# DIPK2A Divergent protein kinase domain 2A in Sus scrofa

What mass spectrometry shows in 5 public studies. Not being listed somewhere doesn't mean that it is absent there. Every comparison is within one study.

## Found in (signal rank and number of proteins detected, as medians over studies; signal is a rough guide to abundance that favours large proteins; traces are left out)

  anterior pituitary cells; rank 2900 of 6400 (1 study)
  pituitary gland; rank 3100 of 6400 (1 study)
  liver; rank 3400 of 5600 (1 study)
  lung; rank 3700 of 6100 (1 study)

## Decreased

  backfat of Ningxiang barrow pigs; 240 days vs 60 days of age: 1.5× (n=3)
  backfat of Ningxiang barrow pigs; 360 days vs 60 days of age: 1.5× (n=3)